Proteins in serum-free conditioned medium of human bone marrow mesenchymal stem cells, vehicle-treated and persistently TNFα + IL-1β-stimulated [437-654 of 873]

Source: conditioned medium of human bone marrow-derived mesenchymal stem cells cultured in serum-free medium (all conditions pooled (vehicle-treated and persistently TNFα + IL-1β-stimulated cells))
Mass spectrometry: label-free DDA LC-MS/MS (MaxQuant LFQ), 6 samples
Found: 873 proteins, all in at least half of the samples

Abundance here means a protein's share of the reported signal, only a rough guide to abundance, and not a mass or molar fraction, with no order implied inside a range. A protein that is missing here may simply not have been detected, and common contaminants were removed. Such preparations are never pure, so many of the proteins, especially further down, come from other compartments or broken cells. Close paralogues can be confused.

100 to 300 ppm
Gene	Accession
ACTR2	P61160
AP2A1	O95782
B2M	P61769
BSG	P35613
CAPN1	P07384
CAPZB	P47756
CCT3	P49368
CCT6A	P40227
CCT8	P50990
CMPK1	P30085
CNN1	P51911
COPB2	P35606
COPG1	Q9Y678
CORO1B	Q9BR76
CRK	P46108
CXCL12	P48061
DKK1	O94907
DNAJC3	Q13217
EIF4H	Q15056
EIF6	P56537
FAT1	Q14517
GALNT10	Q86SR1
GSS	P48637
HDGF	P51858
HNRNPA1	P09651
HNRNPD	Q14103
HSPA9	P38646
KPNB1	Q14974
LIF	P15018
LMO7	Q8WWI1
LTBP3	Q9NS15
MASP1	P48740
MIF	P14174
MMP14	P50281
NEDD8	Q15843
NPM1	P06748
NRP2	O60462
P3H1	Q32P28
PABPC1/PABPC3	P11940
PCBP1	Q15365
PDCD5	O14737
PODN	Q7Z5L7
PPP1R18	Q6NYC8
PTK7	Q13308
PTMA	P06454
RAB11A/RAB11B	P62491
RNASE4	P34096
RPL12	P30050
RPLP0P6/RPLP0	Q8NHW5
RPS28	P62857
RSU1	Q15404
SEC22B	O75396
SEC23A	Q15436
SEC31A	O94979
SEPTIN2	Q15019
SEPTIN9	Q9UHD8
SND1	Q7KZF4
TAX1BP3	O14907
TGFB2	P61812
THY1	P04216
TNFRSF12A	Q9NP84
UBE2L3	P68036
UBE2N/UBE2NL	P61088
UGP2	Q16851
ULBP2/RAET1L/RAET1G	Q9BZM5

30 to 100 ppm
Symbol	Protein id
AARS1	P49588
ACTR1A/ACTR1B	P61163
ADAM19	Q9H013
ADAMTS12	P58397
ADAMTS7	Q9UKP4
ADH5	P11766
ADM	P35318
AIMP1	Q12904
AK1	P00568
AK2	P54819
ANXA5	P08758
APLP2	Q06481
ARCN1	P48444
ARHGAP1	Q07960
ARSB	P15848
ATP5F1B	P06576
BMPER	Q8N8U9
CAND1	Q86VP6
CAP2	P40123
CAPNS1	P04632
CCN5	O76076
CCT2	P78371
CCT5	P48643
CCT7	Q99832
CDC37	Q16543
CDV3	Q9UKY7
CKAP4	Q07065
CNDP2	Q96KP4
CNPY2	Q9Y2B0
COPA	P53621
COPE	O14579
CPPED1	Q9BRF8
CSF1	P09603
CST6	Q15828
CTNNB1	P35222
CTSS	P25774
DYNC1LI2	O43237
EIF2S1	P05198
EIF4A1	P60842
EPRS1	P07814
ERH	P84090
ERP29	P30040
ESM1	Q9NQ30
FABP5	Q01469
FAM114A1	Q8IWE2
FBLIM1	Q8WUP2
FDPS	P14324
FGF7	P21781
FHL3	Q13643
GNB1	P62873
HAPLN3	Q96S86
HDLBP	Q00341
HEBP1	Q9NRV9
HNRNPK	P61978
HNRNPM	P52272
HSPA1B/HSPA1A	P0DMV9
HSPD1	P10809
HSPE1	P61604
HYOU1	Q9Y4L1
IDH1	O75874
ITGA5	P08648
JAG1	P78504
JPT2	Q9H910
KCTD12	Q96CX2
KTN1	Q86UP2
LAMB2	P55268
LAMC2	Q13753
LAP3	P28838
LPP	Q93052
LPXN	O60711
MAN2A1	Q16706
MANF	P55145
MAPK1	P28482
MDK	P21741
MYOF	Q9NZM1
NACA	E9PAV3
NAGK	Q9UJ70
NAPA	P54920
NBL1	P41271
NCL	P19338
NFASC	O94856
NME1	P15531
NNMT	P40261
NOTCH3	Q9UM47
NPEPPS	P55786
NQO1	P15559
NRG1	Q02297
NSFL1C	Q9UNZ2
OLFML2B	Q68BL8
OTUB1	Q96FW1
PALM2AKAP2	Q9Y2D5
PAMR1	Q6UXH9
PARVA	Q9NVD7
PAWR	Q96IZ0
PDCD1LG2	Q9BQ51
PDLIM2	Q96JY6
PDLIM4	P50479
PFDN1	O60925
PFDN2	Q9UHV9
PFKP	Q01813
PFN2	P35080
PGM3	O95394
PHPT1	Q9NRX4
PICALM	Q13492
PLAUR	Q03405
PLBD2	Q8NHP8
PLEKHS1	Q5SXH7
PRDX5	P30044
PRMT1	Q99873
PROCR	Q9UNN8
PROS1	P07225
PSMA2	P25787
PSMA3	P25788
PSMB2	P49721
PSMB3	P49720
PSMB5	P28074
PSMB6	P28072
PSMD2	Q13200
PSMD9	O00233
PTMS	P20962
PYGB	P11216
RAC1/RAC2/RAC3	P63000
RACK1	P63244
RAN	P62826
RANBP1	P43487
RDX	P35241
REXO2	Q9Y3B8
RNPEP	Q9H4A4
RPS21	P63220
RPS3	P23396
RPSA	P08865
RTN4	Q9NQC3
S100A16	Q96FQ6
SDCBP	O00560
SEC13	P55735
SERBP1	Q8NC51
ST13/ST13P4/ST13P5	P50502
ST3GAL1	Q11201
STRAP	Q9Y3F4
TARS1	P26639
TFG	Q92734
TGM2	P21980
TIMP3	P35625
TMSB4X	P62328
TNS1	Q9HBL0
TNXB	P22105
TTN	Q8WZ42
TWF1	Q12792
UCHL3	P15374
USO1	O60763
VAPA	Q9P0L0
WARS1	P23381
WNT5B/WNT5A	Q9H1J7